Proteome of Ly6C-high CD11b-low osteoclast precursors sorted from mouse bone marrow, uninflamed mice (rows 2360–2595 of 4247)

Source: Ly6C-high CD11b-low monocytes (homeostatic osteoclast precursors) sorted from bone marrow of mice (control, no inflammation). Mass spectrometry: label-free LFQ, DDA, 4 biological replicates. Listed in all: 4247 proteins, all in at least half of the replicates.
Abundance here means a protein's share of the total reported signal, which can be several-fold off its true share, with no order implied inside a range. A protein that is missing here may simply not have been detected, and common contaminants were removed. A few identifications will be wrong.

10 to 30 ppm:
* Aacs, Acetoacetyl-CoA synthetase
* Aarsd1, Alanyl-tRNA editing protein Aarsd1
* Abca3, Phospholipid-transporting ATPase ABCA3
* Acbd3, Golgi resident protein GCP60
* Acot2, Acyl-coenzyme A thioesterase 2, mitochondrial
* Acp6, Lysophosphatidic acid phosphatase type 6
* Acyp1, Acylphosphatase-1
* Aftph, Aftiphilin
* Agfg2, Arf-GAP domain and FG repeat-containing protein 2
* Ahctf1, Protein ELYS
* Ahcyl2, Putative adenosylhomocysteinase 3
* Alad, Delta-aminolevulinic acid dehydratase
* Ap2s1, AP-2 complex subunit sigma
* Apob, Apolipoprotein B-100
* Apool, MICOS complex subunit Mic27
* Arid2, AT-rich interactive domain-containing protein 2
* Arl1, ADP-ribosylation factor-like protein 1
* As3mt, Arsenite methyltransferase
* Ate1, Arginyl-tRNA--protein transferase 1
* Atl2, Atlastin-2
* Atp6v0c, V-type proton ATPase 16 kDa proteolipid subunit c
* Atp6v1f, V-type proton ATPase subunit F
* Bag1, BAG family molecular chaperone regulator 1
* Bccip, BRCA2 and CDKN1A-interacting protein
* Bicd2, Protein bicaudal D homolog 2
* Brcc3, Lys-63-specific deubiquitinase BRCC36
* Btaf1, B-TFIID TATA-box binding protein associated factor 1
* Casp7, Caspase-7
* Ccdc86, Coiled-coil domain-containing protein 86
* Cd180, CD180 antigen
* Cd2ap, CD2-associated protein
* Cd47, Leukocyte surface antigen CD47
* Cdca2, Cell division cycle-associated protein 2
* Cebpa, CCAAT/enhancer-binding protein alpha
* Cebpz, CCAAT/enhancer-binding protein zeta
* Cenpx, Centromere protein X
* Cfdp1, Craniofacial development protein 1
* Chmp1a, Charged multivesicular body protein 1a
* Chmp5, Charged multivesicular body protein 5
* Cip2a, Protein CIP2A
* Clec12a, C-type lectin domain family 12 member A
* Clec7a, C-type lectin domain family 7 member A
* Clpx, ATP-dependent clpX-like chaperone, mitochondrial
* Cnot10, CCR4-NOT transcription complex subunit 10
* Cnot3, CCR4-NOT transcription complex subunit 3
* Coasy, Bifunctional coenzyme A synthase
* Cog3, Conserved oligomeric Golgi complex subunit 3
* Comtd1, Catechol O-methyltransferase domain-containing protein 1
* Cops7a, COP9 signalosome complex subunit 7a
* Cpsf2, Cleavage and polyadenylation specificity factor subunit 2
* Cpt2, Carnitine O-palmitoyltransferase 2, mitochondrial
* Creld2, Protein disulfide isomerase Creld2
* Csnk1d, Casein kinase I isoform delta
* Csrp2, Cysteine and glycine-rich protein 2
* Cstf1, Cleavage stimulation factor subunit 1
* Cul2, Cullin-2
* Cyfip2, Cytoplasmic FMR1-interacting protein 2
* Cyp4f3, Cytochrome P450 4F3
* Dcp1a, mRNA-decapping enzyme 1A
* Dctn4, Dynactin subunit 4
* Ddrgk1, DDRGK domain-containing protein 1
* Dhx30, ATP-dependent RNA helicase DHX30
* Dpy19l1, Protein C-mannosyl-transferase DPY19L1
* Drap1, Dr1-associated corepressor
* Dync1li2, Cytoplasmic dynein 1 light intermediate chain 2
* Ehmt1, Histone-lysine N-methyltransferase EHMT1
* Eif4ebp2, Eukaryotic translation initiation factor 4E-binding protein 2
* Elf1, ETS-related transcription factor Elf-1
* Emc7, Endoplasmic reticulum membrane protein complex subunit 7
* Ermp1, Endoplasmic reticulum metallopeptidase 1
* Exoc8, Exocyst complex component 8
* Exosc3, Exosome complex component RRP40
* Exosc7, Exosome complex exonuclease RRP42
* Ezh2, Histone-lysine N-methyltransferase EZH2
* Fam98b, Protein FAM98B
* Fgd3, FYVE, RhoGEF and PH domain-containing protein 3
* Fryl, FRY like transcription coactivator
* Ftsj3, pre-rRNA 2'-O-ribose RNA methyltransferase FTSJ3
* Galk2, N-acetylgalactosamine kinase
* Gba1, Lysosomal acid glucosylceramidase
* Gbp2, Guanylate-binding protein 2
* Gbp7, Guanylate-binding protein 7
* Gclm, Glutamate--cysteine ligase regulatory subunit
* Gk, Glycerol kinase
* Glb1, Beta-galactosidase
* Gmppa, Mannose-1-phosphate guanylyltransferase regulatory subunit alpha
* Gtf2e1, General transcription factor IIE subunit 1
* Hagh, Hydroxyacylglutathione hydrolase, mitochondrial
* Hdhd2, Haloacid dehalogenase-like hydrolase domain-containing protein 2
* Hectd3, E3 ubiquitin-protein ligase HECTD3
* Hgs, Hepatocyte growth factor-regulated tyrosine kinase substrate
* Hibadh, 3-hydroxyisobutyrate dehydrogenase, mitochondrial
* Hmgn5, High mobility group nucleosome-binding domain-containing protein 5
* Hmox1, Heme oxygenase 1
* Hook3, Protein Hook homolog 3
* Ints1, Integrator complex subunit 1
* Ints3, Integrator complex subunit 3
* Irf3, Interferon regulatory factor 3
* Kdm2a, Lysine-specific demethylase 2A
* Klc1, Kinesin light chain 1
* Klhdc4, Kelch domain-containing protein 4
* Kpna1, Importin subunit alpha-5
* Kpna3, Importin subunit alpha-4
* Kyat3, Kynurenine--oxoglutarate transaminase 3
* Lemd2, LEM domain-containing protein 2
* Lemd3, Inner nuclear membrane protein Man1
* Mad1l1, Mitotic spindle assembly checkpoint protein MAD1
* Man1a1, Mannosyl-oligosaccharide 1,2-alpha-mannosidase IA
* Manba, Beta-mannosidase
* Map2k4, Dual specificity mitogen-activated protein kinase kinase 4
* Max, Protein max
* Med23, Mediator of RNA polymerase II transcription subunit 23
* Mepce, 7SK snRNA methylphosphate capping enzyme
* Mfap1b/Mfap1a, Microfibrillar-associated protein 1B
* Mff, Mitochondrial fission factor
* Mgat1, Alpha-1,3-mannosyl-glycoprotein 2-beta-N-acetylglucosaminyltransferase
* Mia2, Melanoma inhibitory activity protein 2
* Mif, Macrophage migration inhibitory factor
* Mis18a, Protein Mis18-alpha
* Mix23, Protein MIX23
* Mms19, MMS19 nucleotide excision repair protein homolog
* Mmut, Methylmalonyl-CoA mutase, mitochondrial
* Mob4, MOB-like protein phocein
* Mre11, Double-strand break repair protein MRE11
* Mrpl11, Large ribosomal subunit protein uL11m
* Mrpl40, Large ribosomal subunit protein mL40
* Mrps27, Small ribosomal subunit protein mS27
* Mrps5, Small ribosomal subunit protein uS5m
* Mrps9, Small ribosomal subunit protein uS9m
* Msl3, MSL complex subunit 3
* Mycbp, c-Myc-binding protein
* Myd88, Myeloid differentiation primary response protein MyD88
* Naa25, N-alpha-acetyltransferase 25, NatB auxiliary subunit
* Ncapg2, Condensin-2 complex subunit G2
* Ncaph2, Condensin-2 complex subunit H2
* Ncbp2, Nuclear cap-binding protein subunit 2
* Ndufb5, NADH dehydrogenase [ubiquinone] 1 beta subcomplex subunit 5, mitochondrial
* Ndufc2, NADH dehydrogenase [ubiquinone] 1 subunit C2
* Nek7, Serine/threonine-protein kinase Nek7
* Nelfa, Negative elongation factor A
* Nemf, Ribosome quality control complex subunit NEMF
* Nit2, Omega-amidase NIT2
* Nop16, Nucleolar protein 16
* Nsd2, Histone-lysine N-methyltransferase NSD2
* Nsd3, Histone-lysine N-methyltransferase NSD3
* Nup188, Nucleoporin NUP188
* Nusap1, Nucleolar and spindle-associated protein 1
* Os9, Protein OS-9
* Padi4, Protein-arginine deiminase type-4
* Parp2, Poly [ADP-ribose] polymerase 2
* Pbk, Lymphokine-activated killer T-cell-originated protein kinase
* Pdcl, Phosducin-like protein
* Pde12, 2',5'-phosphodiesterase 12
* Pdhx, Pyruvate dehydrogenase protein X component, mitochondrial
* Phactr2, Phosphatase and actin regulator
* Phpt1, 14 kDa phosphohistidine phosphatase
* Pik3cd, Phosphatidylinositol 4,5-bisphosphate 3-kinase catalytic subunit delta isoform
* Pik3r6, Phosphoinositide 3-kinase regulatory subunit 6
* Pip4k2b, Phosphatidylinositol 5-phosphate 4-kinase type-2 beta
* Pip4p1, Type 1 phosphatidylinositol 4,5-bisphosphate 4-phosphatase
* Plk1, Serine/threonine-protein kinase PLK1
* Pnpt1, Polyribonucleotide nucleotidyltransferase 1, mitochondrial
* Poldip2, Polymerase delta-interacting protein 2
* Pom121, Nuclear envelope pore membrane protein POM 121
* Pon2, Serum paraoxonase/arylesterase 2
* Ppil2, RING-type E3 ubiquitin-protein ligase PPIL2
* Ppp4c, Serine/threonine-protein phosphatase 4 catalytic subunit
* Psmg3, Proteasome assembly chaperone 3
* Ptprj, Receptor-type tyrosine-protein phosphatase eta
* Ptpro, Receptor-type tyrosine-protein phosphatase O
* Q8WUR0, Protein C19orf12 homolog
* Rab3gap1, Rab3 GTPase-activating protein catalytic subunit
* Rab4b, Ras-related protein Rab-4B
* Racgap1, Rac GTPase-activating protein 1
* Ranbp9, Ran-binding protein 9
* Rbx1, E3 ubiquitin-protein ligase RBX1
* Rcl1, RNA 3'-terminal phosphate cyclase-like protein
* Rgs14, Regulator of G-protein signaling 14
* Ripor2, Rho family-interacting cell polarization regulator 2
* Rmnd5a, E3 ubiquitin-protein ligase RMND5A
* Rnf40, E3 ubiquitin-protein ligase BRE1B
* Rock2, Rho-associated protein kinase 2
* Rrp8, Ribosomal RNA-processing protein 8
* Sec16a, Protein transport protein Sec16A
* Sec61g, Protein transport protein Sec61 subunit gamma
* Selenof, Selenoprotein F
* Slc1a5, Neutral amino acid transporter B(0)
* Slfn5, Schlafen family member 5
* Smyd3, Histone-lysine N-methyltransferase SMYD3
* Smyd5, Protein-lysine N-trimethyltransferase SMYD5
* Snrpf, Small nuclear ribonucleoprotein F
* Snx27, Sorting nexin-27
* Snx9, Sorting nexin-9
* Sod2, Superoxide dismutase [Mn], mitochondrial
* Spi1, Transcription factor PU.1
* Ssbp1, Single-stranded DNA-binding protein, mitochondrial
* Stau1, Double-stranded RNA-binding protein Staufen homolog 1
* Stk24, Serine/threonine-protein kinase 24
* Stub1, E3 ubiquitin-protein ligase CHIP
* Stxbp3, Syntaxin-binding protein 3
* Szrd1, SUZ RNA-binding domain-containing
* Taf9, Transcription initiation factor TFIID subunit 9
* Tars2, Threonine--tRNA ligase, mitochondrial
* Tdp1, Tyrosyl-DNA phosphodiesterase 1
* Tfip11, Tuftelin-interacting protein 11
* Tfrc, Transferrin receptor protein 1
* Tgfb1, Transforming growth factor beta-1 proprotein
* Tmed5, Transmembrane emp24 domain-containing protein 5
* Tmem165, Putative divalent cation/proton antiporter TMEM165
* Tmem205, Transmembrane protein 205
* Tmx4, Thioredoxin-related transmembrane protein 4
* Tomm22, Mitochondrial import receptor subunit TOM22 homolog
* Top3b, DNA topoisomerase 3-beta-1
* Trappc12, Trafficking protein particle complex subunit 12
* Trip13, Pachytene checkpoint protein 2 homolog
* Tsg101, Tumor susceptibility gene 101 protein
* Tsr1, Pre-rRNA-processing protein TSR1 homolog
* Tubb6, Tubulin beta-6 chain
* Twf1, Twinfilin-1
* Txndc17, Thioredoxin domain-containing protein 17
* Ube2c, Ubiquitin-conjugating enzyme E2 C
* Ube2z, Ubiquitin-conjugating enzyme E2 Z
* Usp10, Ubiquitin carboxyl-terminal hydrolase 10
* Utp20, Small subunit processome component 20 homolog
* Vav3, Guanine nucleotide exchange factor VAV3
* Vbp1, Prefoldin subunit 3
* Virma, Protein virilizer homolog
* Vma22, Vacuolar ATPase assembly protein VMA22
* Vrk2, Serine/threonine-protein kinase VRK2
* Washc5, WASH complex subunit 5
* Wnk1, Serine/threonine-protein kinase WNK1
* Xpo7, Exportin-7
* Zmynd8, Zinc finger, MYND-type containing 8
* Znf598, E3 ubiquitin-protein ligase ZNF598
* Znfx1, NFX1-type zinc finger-containing protein 1
* Zpr1, Zinc finger protein ZPR1